Title: Small-molecule content of mouse heart after saline infusion (negative ion mode)

These are hearts from control mice that received saline infusions and no irradiation, in a study of radiation and iron overload. Tissue was extracted in cold methanol, acetonitrile and water. Metabolites were measured by reversed-phase LC-MS in negative ion mode, which favours organic acids, sugar phosphates and free fatty acids.

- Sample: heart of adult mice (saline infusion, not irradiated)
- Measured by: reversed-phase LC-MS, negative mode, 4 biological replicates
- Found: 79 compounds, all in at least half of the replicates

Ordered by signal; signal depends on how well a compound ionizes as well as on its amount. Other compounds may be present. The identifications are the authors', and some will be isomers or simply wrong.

rank	compound
1	Taurine
2	Lactic acid
3	Phosphate
4	Stearic acid
5	Malic acid
6	Linoleic acid
7	Succinic acid
8	Palmitic acid
9	Creatine
10	FA 18:1
11	Pyrophosphate
12	Glycerol 3-phosphate
13	Arachidonic acid
14	Citric acid
15	Uric acid
16	Docosahexaenoic acid
17	IMP
18	Ribose 1-phosphate
19	Fumaric acid
20	FA 16:1
21	Glucose 6-phosphate or Glucose 1-phosphate
22	Pyruvic acid
23	Uracil
24	alpha-Linolenic acid
25	5,6-Dihydrothymine
26	EPA
27	Docosapentaenoic acid
28	2-Phosphoglyceric acid or 3-Phosphoglyceric acid
29	Phosphoethanolamine
30	ADP
31	Myristic acid
32	Glucose
33	2-Hydroxyglutaric acid or Citramalic acid
34	Dehydroascorbic acid
35	Arabitol
36	Glutathione disulfide
37	Fructose 1,6-bisphosphate
38	Dihomo-gamma-linolenic acid
39	Mannitol or Sorbitol
40	Allantoin
41	Lauric acid
42	2-Oxoglutaric acid
43	Adrenic acid
44	Ribose
45	gamma-Glutamylalanine
46	Sedoheptulose 1-phosphate or Sedoheptulose 7-phosphate
47	Quinolinic acid
48	UDP-N-acetylglucosamine
49	Pelargonic acid
50	trans-4-Hydroxyproline
51	N-Glycolylneuraminic acid
52	dTMP
53	S-Glutathionylcysteine
54	UDP-glucose
55	N-Acetylneuraminic acid
56	3-Sulfocatechol
57	FA 14:1
58	CMP-N-acetylneuraminic acid
59	4'-Phosphopantothenic acid
60	Sphinganine 1-phosphate
61	4-Pyridoxic acid
62	2-Oxoglutaramic acid
63	Stearidonic acid
64	gamma-Glutamyltaurine
65	Adenylosuccinic acid
66	Phosphoenolpyruvic acid
67	Glucosamine 1-phosphate
68	GDP
69	Erythrose 4-phosphate
70	CMP
71	Oxaloacetic acid
72	NADPH
73	PRPP
74	Pantetheine
75	Pyridoxal
76	S1P
77	CDP
78	6-Phosphogluconolactone
79	Indolepyruvic acid

Taurine, an osmolyte that is very abundant in heart muscle, ranks highest, followed by lactate and phosphate. Citric acid cycle intermediates (malate, succinate, citrate, fumarate) and free fatty acids such as stearic, linoleic and palmitic acid are prominent. Lactate builds up quickly in heart tissue after blood flow stops, so its level depends partly on how fast the tissue was frozen.